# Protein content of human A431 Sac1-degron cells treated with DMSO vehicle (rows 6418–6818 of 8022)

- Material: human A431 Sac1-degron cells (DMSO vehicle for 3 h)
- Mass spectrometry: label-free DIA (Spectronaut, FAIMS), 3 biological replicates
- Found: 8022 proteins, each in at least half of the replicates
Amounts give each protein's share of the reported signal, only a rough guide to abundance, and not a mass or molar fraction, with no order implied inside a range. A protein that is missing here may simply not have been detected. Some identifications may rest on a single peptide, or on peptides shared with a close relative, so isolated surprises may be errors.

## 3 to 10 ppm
Symbol	Accession	Protein
ACOX3	O15254	Peroxisomal acyl-coenzyme A oxidase 3
AGPAT3	Q9NRZ7	1-acyl-sn-glycerol-3-phosphate acyltransferase gamma
AHR	P35869	Aryl hydrocarbon receptor
AKT3	Q9Y243	RAC-gamma serine/threonine-protein kinase
AKTIP	Q9H8T0	AKT-interacting protein
ALG3	Q92685	Dol-P-Man:Man(5)GlcNAc(2)-PP-Dol alpha-1,3-mannosyltransferase
AMBRA1	Q9C0C7	Activating molecule in BECN1-regulated autophagy protein 1
AMMECR1	Q9Y4X0	Nuclear protein AMMECR1
ANKRD44	Q8N8A2	Serine/threonine-protein phosphatase 6 regulatory ankyrin repeat subunit B
ANKRD46	Q86W74	Ankyrin repeat domain-containing protein 46
AP1S2	P56377	AP-1 complex subunit sigma-2
AP3M2	P53677	AP-3 complex subunit mu-2
APOL1	O14791	Apolipoprotein L1
ARHGAP11A	Q6P4F7	Rho GTPase-activating protein 11A
ARHGAP18	Q8N392	Rho GTPase-activating protein 18
ARHGEF40	Q8TER5	Rho guanine nucleotide exchange factor 40
ARIH2	O95376	E3 ubiquitin-protein ligase ARIH2
ARLN	Q8WVX3	Sarcoplasmic/endoplasmic reticulum calcium ATPase regulator ARLN
ASAP2	O43150	Arf-GAP with SH3 domain, ANK repeat and PH domain-containing protein 2
ASB9	Q96DX5	Ankyrin repeat and SOCS box protein 9
ASXL1	Q8IXJ9	Polycomb group protein ASXL1
ATE1	O95260	Arginyl-tRNA--protein transferase 1
ATG4B	Q9Y4P1	Cysteine protease ATG4B
ATM	Q13315	Serine-protein kinase ATM
ATP11A	P98196	Phospholipid-transporting ATPase IH
ATP23	Q9Y6H3	Mitochondrial inner membrane protease ATP23 homolog
ATP9B	O43861	Probable phospholipid-transporting ATPase IIB
ATXN3	P54252	Ataxin-3
B3GALNT2	Q8NCR0	UDP-GalNAc:beta-1,3-N-acetylgalactosaminyltransferase 2
B4GAT1	O43505	Beta-1,4-glucuronyltransferase 1
BCL2L2	Q92843	Bcl-2-like protein 2
BDH1	Q02338	D-beta-hydroxybutyrate dehydrogenase, mitochondrial
BDP1	A6H8Y1	Transcription factor TFIIIB component B'' homolog
BMAL1	O00327	Basic helix-loop-helix ARNT-like protein 1
BOLA1	Q9Y3E2	BolA-like protein 1
BORCS8	Q96FH0	BLOC-1-related complex subunit 8
BRMS1L	Q5PSV4	Breast cancer metastasis-suppressor 1-like protein
BTBD2	Q9BX70	BTB/POZ domain-containing protein 2
BUB1	O43683	Mitotic checkpoint serine/threonine-protein kinase BUB1
C19orf53	Q9UNZ5	Leydig cell tumor 10 kDa protein homolog
C1GALT1	Q9NS00	Glycoprotein-N-acetylgalactosamine 3-beta-galactosyltransferase 1
C1RL	Q9NZP8	Complement C1r subcomponent-like protein
C2CD2	Q9Y426	C2 domain-containing protein 2
CASP2	P42575	Caspase-2
CASTOR2	A6NHX0	Cytosolic arginine sensor for mTORC1 subunit 2
CBL	P22681	E3 ubiquitin-protein ligase CBL
CCDC28A	Q8IWP9	Coiled-coil domain-containing protein 28A
CCM2	Q9BSQ5	Cerebral cavernous malformations 2 protein
CCNY	Q8ND76	Cyclin-Y
CDA	P32320	Cytidine deaminase
CDCA5	Q96FF9	Sororin
CDIPT	O14735	CDP-diacylglycerol--inositol 3-phosphatidyltransferase
CEMIP2	Q9UHN6	Cell surface hyaluronidase CEMIP2
CENPE	Q02224	Centromere-associated protein E
CENPI	Q92674	Centromere protein I
CEP135	Q66GS9	Centrosomal protein of 135 kDa
CEP250	Q9BV73	Centrosome-associated protein CEP250
CEP63	Q96MT8	Centrosomal protein of 63 kDa
CEP78	Q5JTW2	Centrosomal protein of 78 kDa
CERS6	Q6ZMG9	Ceramide synthase 6
CFAP36	Q96G28	Cilia- and flagella-associated protein 36
CHEK2	O96017	Serine/threonine-protein kinase Chk2
CIBAR1	A1XBS5	CBY1-interacting BAR domain-containing protein 1
CLEC9A	Q6UXN8	C-type lectin domain family 9 member A
CLIP2	Q9UDT6	CAP-Gly domain-containing linker protein 2
CLK4	Q9HAZ1	Dual specificity protein kinase CLK4
CLOCK	O15516	Circadian locomoter output cycles protein kaput
CMIP	Q8IY22	C-Maf-inducing protein
COA8	Q96IL0	Cytochrome c oxidase assembly factor 8
COX18	Q8N8Q8	Cytochrome c oxidase assembly protein COX18, mitochondrial
CRTC2	Q53ET0	CREB-regulated transcription coactivator 2
CSNK1G3	Q9Y6M4	Casein kinase I isoform gamma-3
CST6	Q15828	Cystatin-M
CTNNBIP1	Q9NSA3	Beta-catenin-interacting protein 1
CTSV	O60911	Cathepsin L2
CTU2	Q2VPK5	Cytoplasmic tRNA 2-thiolation protein 2
CUEDC1	Q9NWM3	CUE domain-containing protein 1
CUL7	Q14999	Cullin-7
DAAM1	Q9Y4D1	Disheveled-associated activator of morphogenesis 1
DCBLD1	Q8N8Z6	Discoidin, CUB and LCCL domain-containing protein 1
DDX59	Q5T1V6	Probable ATP-dependent RNA helicase DDX59
DESI2	Q9BSY9	Deubiquitinase DESI2
DGKZ	Q13574	Diacylglycerol kinase zeta
DHRS11	Q6UWP2	Dehydrogenase/reductase SDR family member 11
DISP2	A7MBM2	Protein dispatched homolog 2
DMXL1	Q9Y485	DmX-like protein 1
DMXL2	Q8TDJ6	DmX-like protein 2
DNAJC30	Q96LL9	DnaJ homolog subfamily C member 30, mitochondrial
DNAJC5	Q9H3Z4	DnaJ homolog subfamily C member 5
DTD1	Q8TEA8	D-aminoacyl-tRNA deacylase 1
DUOX1	Q9NRD9	Dual oxidase 1
DVL1	O14640	Segment polarity protein dishevelled homolog DVL-1
DYNLT3	P51808	Dynein light chain Tctex-type 3
EDRF1	Q3B7T1	Erythroid differentiation-related factor 1
EHBP1	Q8NDI1	EH domain-binding protein 1
ELL2	O00472	RNA polymerase II elongation factor ELL2
ELMOD2	Q8IZ81	ELMO domain-containing protein 2
ENGASE	Q8NFI3	Cytosolic endo-beta-N-acetylglucosaminidase
ENOSF1	Q7L5Y1	Mitochondrial enolase superfamily member 1
ENOX2	Q16206	Ecto-NOX disulfide-thiol exchanger 2
EPC2	Q52LR7	Enhancer of polycomb homolog 2
EPM2AIP1	Q7L775	EPM2A-interacting protein 1
ESPL1	Q14674	Separin
EXPH5	Q8NEV8	Exophilin-5
EXTL3	O43909	Exostosin-like 3
FAM168A	Q92567	Protein FAM168A
FAM185A	Q8N0U4	Protein FAM185A
FAM83F	Q8NEG4	Protein FAM83F
FAM98C	Q17RN3	Protein FAM98C
FBXL20	Q96IG2	F-box/LRR-repeat protein 20
FBXO21	O94952	F-box only protein 21
FBXO46	Q6PJ61	F-box only protein 46
FERMT1	Q9BQL6	Fermitin family homolog 1
FGD1	P98174	FYVE, RhoGEF and PH domain-containing protein 1
FLYWCH1	Q4VC44	FLYWCH-type zinc finger-containing protein 1
FMNL2	Q96PY5	Formin-like protein 2
FN3KRP	Q9HA64	Ketosamine-3-kinase
FOXL2	P58012	Forkhead box protein L2
FOXP4	Q8IVH2	Forkhead box protein P4
FRMD6	Q96NE9	FERM domain-containing protein 6
FSCB	Q5H9T9	Fibrous sheath CABYR-binding protein
FSTL1	Q12841	Follistatin-related protein 1
GALNT4	Q8N4A0	Polypeptide N-acetylgalactosaminyltransferase 4
GATAD1	Q8WUU5	GATA zinc finger domain-containing protein 1
GBA2	Q9HCG7	Non-lysosomal glucosylceramidase
GDE1	Q9NZC3	Glycerophosphodiester phosphodiesterase 1
GFER	P55789	FAD-linked sulfhydryl oxidase ALR
GGA3	Q9NZ52	ADP-ribosylation factor-binding protein GGA3
GLCE	O94923	D-glucuronyl C5-epimerase
GLTP	Q9NZD2	Glycolipid transfer protein
GMCL1	Q96IK5	Germ cell-less protein-like 1
GNG4	P50150	Guanine nucleotide-binding protein G(I)/G(S)/G(O) subunit gamma-4
GPBP1	Q86WP2	Vasculin
GPR180	Q86V85	Integral membrane protein GPR180
GPSM2	P81274	G-protein-signaling modulator 2
GPX4	P36969	Phospholipid hydroperoxide glutathione peroxidase GPX4
GRK6	P43250	G protein-coupled receptor kinase 6
GSKIP	Q9P0R6	GSK3B-interacting protein
GUCY2C	P25092	Guanylyl cyclase C
GXYLT1	Q4G148	Glucoside xylosyltransferase 1
HASPIN	Q8TF76	Serine/threonine-protein kinase haspin
HAUS1	Q96CS2	HAUS augmin-like complex subunit 1
HAUS5	O94927	HAUS augmin-like complex subunit 5
HCFC2	Q9Y5Z7	Host cell factor 2
HDAC7	Q8WUI4	Histone deacetylase 7
HEXIM2	Q96MH2	Protein HEXIM2
HSD17B11	Q8NBQ5	Estradiol 17-beta-dehydrogenase 11
HYCC2	Q8IXS8	Hyccin 2
IBTK	Q9P2D0	Inhibitor of Bruton tyrosine kinase
ICE1	Q9Y2F5	Little elongation complex subunit 1
ICMT	O60725	Protein-S-isoprenylcysteine O-methyltransferase
IFI30	P13284	Gamma-interferon-inducible lysosomal thiol reductase
IFT25	Q9Y547	Intraflagellar transport protein 25 homolog
IFT57	Q9NWB7	Intraflagellar transport protein 57 homolog
IKZF5	Q9H5V7	Zinc finger protein Pegasus
IL13RA1	P78552	Interleukin-13 receptor subunit alpha-1
INPP5A	Q14642	Inositol polyphosphate-5-phosphatase A
IP6K1	Q92551	Inositol hexakisphosphate kinase 1
IQCB1	Q15051	IQ calmodulin-binding motif-containing protein 1
IREB2	P48200	Iron-responsive element-binding protein 2
ITFG1	Q8TB96	T-cell immunomodulatory protein
ITPRIPL2	Q3MIP1	Inositol 1,4,5-trisphosphate receptor-interacting protein-like 2
JMY	Q8N9B5	Junction-mediating and -regulatory protein
KATNB1	Q9BVA0	Katanin p80 WD40 repeat-containing subunit B1
KBTBD7	Q8WVZ9	Kelch repeat and BTB domain-containing protein 7
KCNAB2	Q13303	Voltage-gated potassium channel subunit beta-2
KCTD1	Q719H9	BTB/POZ domain-containing protein KCTD1
KDELR3	O43731	ER lumen protein-retaining receptor 3
KDM5A	P29375	Lysine-specific demethylase 5A
KIAA0586	Q9BVV6	Protein TALPID3
KIF15	Q9NS87	Kinesin-like protein KIF15
KIF18A	Q8NI77	Kinesin-like protein KIF18A
KLHDC10	Q6PID8	Kelch domain-containing protein 10
KLHL20	Q9Y2M5	Kelch-like protein 20
LCMT2	O60294	tRNA wybutosine-synthesizing protein 4
LDHC	P07864	L-lactate dehydrogenase C chain
LDLRAP1	Q5SW96	Low density lipoprotein receptor adapter protein 1
LENG1	Q96BZ8	Leukocyte receptor cluster member 1
LENG9	Q96B70	Leukocyte receptor cluster member 9
LIMK2	P53671	LIM domain kinase 2
LRIF1	Q5T3J3	Ligand-dependent nuclear receptor-interacting factor 1
LRP10	Q7Z4F1	Low-density lipoprotein receptor-related protein 10
LRP4	O75096	Low-density lipoprotein receptor-related protein 4
LTBP3	Q9NS15	Latent-transforming growth factor beta-binding protein 3
LTBR	P36941	Tumor necrosis factor receptor superfamily member 3
LTN1	O94822	E3 ubiquitin-protein ligase listerin
LYPD3	O95274	Ly6/PLAUR domain-containing protein 3
LZIC	Q8WZA0	Protein LZIC
MAD2L1BP	Q15013	MAD2L1-binding protein
MAML1	Q92585	Mastermind-like protein 1
MANEAL	Q5VSG8	Glycoprotein endo-alpha-1,2-mannosidase-like protein
MAP4K3	Q8IVH8	Mitogen-activated protein kinase kinase kinase kinase 3
MAP7D3	Q8IWC1	MAP7 domain-containing protein 3
MAPKAPK5	Q8IW41	MAP kinase-activated protein kinase 5
MARF1	Q9Y4F3	Meiosis regulator and mRNA stability factor 1
MARK3	P27448	MAP/microtubule affinity-regulating kinase 3
MBNL2	Q5VZF2	Muscleblind-like protein 2
MBTD1	Q05BQ5	MBT domain-containing protein 1
MBTPS2	O43462	Membrane-bound transcription factor site-2 protease
MCC	P23508	Colorectal mutant cancer protein
MEA1	Q16626	Male-enhanced antigen 1
MED11	Q9P086	Mediator of RNA polymerase II transcription subunit 11
MEST	Q5EB52	Mesoderm-specific transcript homolog protein
METTL26	Q96S19	Methyltransferase-like 26
MFGE8	Q08431	Lactadherin
MFSD6	Q6ZSS7	Major facilitator superfamily domain-containing protein 6
MID1	O15344	E3 ubiquitin-protein ligase Midline-1
MIEF2	Q96C03	Mitochondrial dynamics protein MID49
MIEN1	Q9BRT3	Migration and invasion enhancer 1
MLLT10	P55197	Protein AF-10
MLLT11	Q13015	Protein AF1q
MMACHC	Q9Y4U1	Cyanocobalamin reductase / alkylcobalamin dealkylase
MON1B	Q7L1V2	Vacuolar fusion protein MON1 homolog B
MPC1	Q9Y5U8	Mitochondrial pyruvate carrier 1
MPP1	Q00013	55 kDa erythrocyte membrane protein
MRPS21	P82921	Small ribosomal subunit protein bS21m
MRPS33	Q9Y291	Small ribosomal subunit protein mS33
MSI2	Q96DH6	RNA-binding protein Musashi homolog 2
MTFR1L	Q9H019	Mitochondrial fission regulator 1-like
MTHFSD	Q2M296	Methenyltetrahydrofolate synthase domain-containing protein
MYD88	Q99836	Myeloid differentiation primary response protein MyD88
MYH7B	A7E2Y1	Myosin-7B
MZT1	Q08AG7	Mitotic-spindle organizing protein 1
N4BP2L2	Q92802	NEDD4-binding protein 2-like 2
NAA38	Q9BRA0	N-alpha-acetyltransferase 38, NatC auxiliary subunit
NARF	Q9UHQ1	Nuclear prelamin A recognition factor
NBR1	Q14596	Next to BRCA1 gene 1 protein
NCKIPSD	Q9NZQ3	NCK-interacting protein with SH3 domain
NECAP1	Q8NC96	Adaptin ear-binding coat-associated protein 1
NECTIN4	Q96NY8	Nectin-4
NEK7	Q8TDX7	Serine/threonine-protein kinase Nek7
NFKBIA	P25963	NF-kappa-B inhibitor alpha
NFKBIE	O00221	NF-kappa-B inhibitor epsilon
NFKBIL1	Q9UBC1	NF-kappa-B inhibitor-like protein 1
NFX1	Q12986	Transcriptional repressor NF-X1
NKAPD1	Q6ZUT1	Uncharacterized protein NKAPD1
NLRX1	Q86UT6	NLR family member X1
NMNAT3	Q96T66	Nicotinamide/nicotinic acid mononucleotide adenylyltransferase 3
NPAT	Q14207	Protein NPAT
NRP2	O60462	Neuropilin-2
NSD1	Q96L73	Histone-lysine N-methyltransferase, H3 lysine-36 specific
NSD3	Q9BZ95	Histone-lysine N-methyltransferase NSD3
NSMAF	Q92636	Protein FAN
NSUN6	Q8TEA1	tRNA (cytosine(72)-C(5))-methyltransferase NSUN6
NUB1	Q9Y5A7	NEDD8 ultimate buster 1
NUBP2	Q9Y5Y2	Cytosolic Fe-S cluster assembly factor NUBP2
OLAH	Q9NV23	S-acyl fatty acid synthase thioesterase, medium chain
OSGEP	Q9NPF4	tRNA N6-adenosine threonylcarbamoyltransferase
P3H4	Q92791	Endoplasmic reticulum protein SC65
P4HTM	Q9NXG6	Transmembrane prolyl 4-hydroxylase
PANK4	Q9NVE7	4'-phosphopantetheine phosphatase
PCDHGC3	Q9UN70	Protocadherin gamma-C3
PDCD7	Q8N8D1	Programmed cell death protein 7
PDP2	Q9P2J9	[Pyruvate dehydrogenase [acetyl-transferring]]-phosphatase 2, mitochondrial
PER2	O15055	Period circadian protein homolog 2
PGS1	Q32NB8	CDP-diacylglycerol--glycerol-3-phosphate 3-phosphatidyltransferase, mitochondrial
PHC1	P78364	Polyhomeotic-like protein 1
PHEX	P78562	Phosphate-regulating neutral endopeptidase PHEX
PHF1	O43189	PHD finger protein 1
PHF12	Q96QT6	PHD finger protein 12
PHF19	Q5T6S3	PHD finger protein 19
PHLDB1	Q86UU1	Pleckstrin homology-like domain family B member 1
PHYH	O14832	Phytanoyl-CoA dioxygenase, peroxisomal
PIAS4	Q8N2W9	E3 SUMO-protein ligase PIAS4
PIGX	Q8TBF5	GPI alpha-1,4-mannosyltransferase I, stabilizing subunit
PIP4P2	Q8N4L2	Type 2 phosphatidylinositol 4,5-bisphosphate 4-phosphatase
PLCB4	Q15147	1-phosphatidylinositol 4,5-bisphosphate phosphodiesterase beta-4
PLCE1	Q9P212	1-phosphatidylinositol 4,5-bisphosphate phosphodiesterase epsilon-1
PLD2	O14939	Phospholipase D2
PLXNB1	O43157	Plexin-B1
PMS1	P54277	PMS1 protein homolog 1
PNMA6A	P0CW24	Paraneoplastic antigen-like protein 6A
PPP1R3F	Q6ZSY5	Protein phosphatase 1 regulatory subunit 3F
PPP2R3C	Q969Q6	Serine/threonine-protein phosphatase 2A regulatory subunit B'' subunit gamma
PRIMPOL	Q96LW4	DNA-directed primase/polymerase protein
PROX1	Q92786	Prospero homeobox protein 1
PRR14	Q9BWN1	Proline-rich protein 14
PRR14L	Q5THK1	Protein PRR14L
PRSS22	Q9GZN4	Brain-specific serine protease 4
PTK2B	Q14289	Protein-tyrosine kinase 2-beta
PTPMT1	Q8WUK0	Phosphatidylglycerophosphatase and protein-tyrosine phosphatase 1
PTPN6	P29350	Tyrosine-protein phosphatase non-receptor type 6
RAB17	Q9H0T7	Ras-related protein Rab-17
RAB28	P51157	Ras-related protein Rab-28
RAB33B	Q9H082	Ras-related protein Rab-33B
RABGEF1	Q9UJ41	Rab5 GDP/GTP exchange factor
RAPGEF6	Q8TEU7	Rap guanine nucleotide exchange factor 6
RASA2	Q15283	Ras GTPase-activating protein 2
RBM41	Q96IZ5	RNA-binding protein 41
REV3L	O60673	DNA polymerase zeta catalytic subunit
RHBDD3	Q9Y3P4	Rhomboid domain-containing protein 3
RIPK2	O43353	Receptor-interacting serine/threonine-protein kinase 2
RNF141	Q8WVD5	RING finger protein 141
RNF214	Q8ND24	RING finger protein 214
RNF34	Q969K3	E3 ubiquitin-protein ligase RNF34
RPAP2	Q8IXW5	Putative RNA polymerase II subunit B1 CTD phosphatase RPAP2
RSPRY1	Q96DX4	RING finger and SPRY domain-containing protein 1
SACS	Q9NZJ4	Sacsin
SATB1	Q01826	DNA-binding protein SATB1
SCAI	Q8N9R8	Protein SCAI
SCN9A	Q15858	Sodium channel protein type 9 subunit alpha
SCYL3	Q8IZE3	Protein-associating with the carboxyl-terminal domain of ezrin
SENP6	Q9GZR1	Sentrin-specific protease 6
SETD1B	Q9UPS6	Histone-lysine N-methyltransferase SETD1B
SFT2D3	Q587I9	Vesicle transport protein SFT2C
SFXN2	Q96NB2	Sideroflexin-2
SGMS2	Q8NHU3	Phosphatidylcholine:ceramide cholinephosphotransferase 2
SIRT6	Q8N6T7	NAD-dependent protein deacylase sirtuin-6
SLC12A9	Q9BXP2	Solute carrier family 12 member 9
SLC16A5	O15375	Monocarboxylate transporter 6
SLC25A14/SLC25A30	O95258	Brain mitochondrial carrier protein 1
SLC25A25	Q6KCM7	Mitochondrial adenyl nucleotide antiporter SLC25A25
SLC30A6	Q6NXT4	Zinc transporter 6
SLC30A9	Q6PML9	Proton-coupled zinc antiporter SLC30A9, mitochondrial
SLC38A10	Q9HBR0	Solute carrier family 38 member 10
SLC39A7	Q92504	Zinc transporter SLC39A7
SLC4A2	P04920	Anion exchange protein 2
SMIM12	Q96EX1	Small integral membrane protein 12
SNAPC2	Q13487	snRNA-activating protein complex subunit 2
SNAPC4	Q5SXM2	snRNA-activating protein complex subunit 4
SNRNP25	Q9BV90	U11/U12 small nuclear ribonucleoprotein 25 kDa protein
SNX24	Q9Y343	Sorting nexin-24
SORCS2	Q96PQ0	VPS10 domain-containing receptor SorCS2
SPATA20	Q8TB22	Spermatogenesis-associated protein 20
SPIRE1	Q08AE8	Protein spire homolog 1
SPOP	O43791	Speckle-type POZ protein
SPRYD3	Q8NCJ5	SPRY domain-containing protein 3
SRGAP1	Q7Z6B7	SLIT-ROBO Rho GTPase-activating protein 1
SSH2	Q76I76	Protein phosphatase Slingshot homolog 2
ST6GALNAC4	Q9H4F1	Alpha-N-acetyl-neuraminyl-2,3-beta-galactosyl-1,3-N-acetyl-galactosaminide alpha-2,6-sialyltransferase
STAT5B	P51692	Signal transducer and activator of transcription 5B
SYTL3	Q4VX76	Synaptotagmin-like protein 3
SYTL4	Q96C24	Synaptotagmin-like protein 4
TAB2	Q9NYJ8	TGF-beta-activated kinase 1 and MAP3K7-binding protein 2
TAF1C	Q15572	TATA box-binding protein-associated factor RNA polymerase I subunit C
TAF3	Q5VWG9	Transcription initiation factor TFIID subunit 3
TBCK	Q8TEA7	TBC domain-containing protein kinase-like protein
TBPL1	P62380	TATA box-binding protein-like 1
TDRD3	Q9H7E2	Tudor domain-containing protein 3
TDRP	Q86YL5	Testis development-related protein
TEF	Q10587	Thyrotroph embryonic factor
TENT2	Q6PIY7	Poly(A) RNA polymerase GLD2
TFPI	P10646	Tissue factor pathway inhibitor
TGOLN2	O43493	Trans-Golgi network integral membrane protein 2
TM2D3	Q9BRN9	TM2 domain-containing protein 3
TMEM129	A0AVI4	E3 ubiquitin-protein ligase TM129
TMEM97	Q5BJF2	Sigma intracellular receptor 2
TNFRSF1A	P19438	Tumor necrosis factor receptor superfamily member 1A
TNIK	Q9UKE5	TRAF2 and NCK-interacting protein kinase
TPRA1	Q86W33	Transmembrane protein adipocyte-associated 1
TRAF6	Q9Y4K3	TNF receptor-associated factor 6
TRAPPC6B	Q86SZ2	Trafficking protein particle complex subunit 6B
TRAPPC8	Q9Y2L5	Trafficking protein particle complex subunit 8
TRIM5	Q9C035	Tripartite motif-containing protein 5
TRIM7	Q9C029	E3 ubiquitin-protein ligase TRIM7
TRMT2B	Q96GJ1	tRNA (uracil-5-)-methyltransferase homolog B
TSC22D4	Q9Y3Q8	TSC22 domain family protein 4
TTC21B	Q7Z4L5	Tetratricopeptide repeat protein 21B
TTC33	Q6PID6	Tetratricopeptide repeat protein 33
TUBAL3	A6NHL2	Tubulin alpha chain-like 3
TUBGCP6	Q96RT7	Gamma-tubulin complex component 6
TUG1	A0A6I8PU40	Taurine up-regulated 1 protein
TUT4	Q5TAX3	Terminal uridylyltransferase 4
TUT7	Q5VYS8	Terminal uridylyltransferase 7
TWNK	Q96RR1	Twinkle mtDNA helicase
TXNL4A	P83876	Thioredoxin-like protein 4A
TYW1	Q9NV66	S-adenosyl-L-methionine-dependent tRNA 4-demethylwyosine synthase TYW1
UBE2G1	P62253	Ubiquitin-conjugating enzyme E2 G1
UCKL1	Q9NWZ5	Uridine-cytidine kinase-like 1
UNC119	Q13432	Protein unc-119 homolog A
UNK	Q9C0B0	RING finger protein unkempt homolog
USP46	P62068	Ubiquitin carboxyl-terminal hydrolase 46
UVRAG	Q9P2Y5	UV radiation resistance-associated gene protein
UXT	Q9UBK9	Protein UXT
VAV2	P52735	Guanine nucleotide exchange factor VAV2
VEZT	Q9HBM0	Vezatin
VPS13B	Q7Z7G8	Intermembrane lipid transfer protein VPS13B
VRK3	Q8IV63	Serine/threonine-protein kinase VRK3
VWA1	Q6PCB0	von Willebrand factor A domain-containing protein 1
WASHC2A	Q641Q2	WASH complex subunit 2A
WDFY2	Q96P53	WD repeat and FYVE domain-containing protein 2
WDR13	Q9H1Z4	WD repeat-containing protein 13
WDR37	Q9Y2I8	WD repeat-containing protein 37
WDTC1	Q8N5D0	WD and tetratricopeptide repeats protein 1
YAE1	Q9NRH1	Protein YAE1 homolog
ZBTB21	Q9ULJ3	Zinc finger and BTB domain-containing protein 21
ZCCHC7	Q8N3Z6	Zinc finger CCHC domain-containing protein 7
ZCCHC9	Q8N567	Zinc finger CCHC domain-containing protein 9
ZER1	Q7Z7L7	Protein zer-1 homolog
ZFAND1	Q8TCF1	AN1-type zinc finger protein 1
ZFAND3	Q9H8U3	AN1-type zinc finger protein 3
ZFP64	Q9NTW7	Zinc finger protein 64
ZHX3	Q9H4I2	Zinc fingers and homeoboxes protein 3
ZMYND11	Q15326	Zinc finger MYND domain-containing protein 11
ZNF146	Q15072	Zinc finger protein OZF
ZNF217	O75362	Zinc finger protein 217
ZNF3	P17036	Zinc finger protein 3
ZNF410	Q86VK4	Zinc finger protein 410
ZNF639	Q9UID6	Zinc finger protein 639
ZNF746	Q6NUN9	Zinc finger protein 746
ZNG1F/ZNG1C/ZNG1E/…	Q4V339	Zinc-regulated GTPase metalloprotein activator 1F